# Rabggtb (Geranylgeranyl transferase type-2 subunit beta), Rattus norvegicus

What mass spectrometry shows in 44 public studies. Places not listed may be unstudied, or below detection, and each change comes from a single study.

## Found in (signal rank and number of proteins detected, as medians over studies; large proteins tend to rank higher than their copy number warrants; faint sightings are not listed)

* cerebellar white matter; no. 980 of 4900 (1 study)
* cerebellum molecular layer; no. 1300 of 5100 (1 study)
* lateral septum; no. 1300 of 3800 (1 study)
* primitive heart tube; no. 2200 of 7100 (1 study)
* PC12 cells; no. 1700 of 3600 (3 studies, 1200 to 2100)
* spinal cord; no. 2100 of 5500 (4 studies, 900 to 3100)
* brain; no. 1600 of 2800 (3 studies, 1400 to 4700)
* hippocampus; no. 2500 of 6800 (4 studies, 2100 to 3500)
* INS-1E cells; no. 3100 of 10000 (1 study)
* heart left ventricle; no. 2000 of 3900 (1 study)
* trigeminal ganglion; no. 2300 of 4800 (1 study)
* nucleus accumbens; no. 2600 of 5900 (2 studies, 2100 to 3000)
* NR8383 cells; no. 2600 of 6000 (1 study)
* INS-1 832/13 cells; no. 1900 of 3200 (1 study)
* medial amygdala; no. 2300 of 4500 (1 study)
* right atrium; no. 2700 of 5700 (1 study)
* skeletal muscle; no. 2100 of 3400 (1 study)
* heart primordium; no. 3100 of 7200 (1 study)
* liver; no. 2300 of 3800 (4 studies, 1600 to 3200)
* lung; no. 3200 of 7600 (2 studies, 2600 to 3900)
* left atrium; no. 2800 of 5600 (1 study)
* cultured neuronal cells; no. 3100 of 6300 (1 study)
* cortical neurons; no. 2700 of 4700 (1 study)
* kidney; no. 3200 of 6200 (4 studies, 1800 to 3800)
* kidney tubules; no. 3200 of 5900 (1 study)
* thymus; no. 2600 of 3800 (1 study)
* cardiomyocytes; no. 2900 of 4700 (2 studies, 2300 to 3400)
* R28 cells; no. 2700 of 4200 (1 study)
* heart; no. 2900 of 4600 (5 studies, 2400 to 3000)
* bone marrow mesenchymal stromal cells; no. 3800 of 7300 (1 study)
* left ventricle; no. 3200 of 5400 (1 study)
* right ventricle; no. 3200 of 5300 (1 study)
* glomerulus; no. 3900 of 6200 (1 study)
* testis; no. 3700 of 5600 (1 study)

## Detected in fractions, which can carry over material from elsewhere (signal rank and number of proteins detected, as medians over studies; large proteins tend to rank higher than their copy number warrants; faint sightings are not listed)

* INS-1E cells, cytoplasm; no. 1400 of 6800 (1 study)

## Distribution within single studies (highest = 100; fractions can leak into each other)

* fractions of INS-1E cells: cytoplasm 100, whole 28, nucleus 2, membranes 2

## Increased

* membrane-enriched fraction of rat L6 myoblast cell line differentiated into myotubes; 3 days of differentiation vs undifferentiated myoblasts: 1.4x (n=3)
* membrane-enriched fraction of rat L6 myoblast cell line differentiated into myotubes; 7-day myotubes vs undifferentiated myoblasts: 1.3x (n=3)

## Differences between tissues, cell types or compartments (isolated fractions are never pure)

* Rattus norvegicus INS-1E cells; cytoplasm vs total lysate: 2.7x higher (n=3)
* Rattus norvegicus INS-1E cells; membrane fraction vs total lysate: 21x lower (n=3)
* Rattus norvegicus INS-1E cells; nucleus vs total lysate: 17x lower (n=3)
* Rattus norvegicus; liver vs brain: 2.2x lower (n=8, technical repeats)
* Rattus norvegicus; skeletal muscle vs liver, both fresh frozen: 2.1x higher (n=4)
* Rattus norvegicus; testis vs kidney: 1.6x lower (n=4)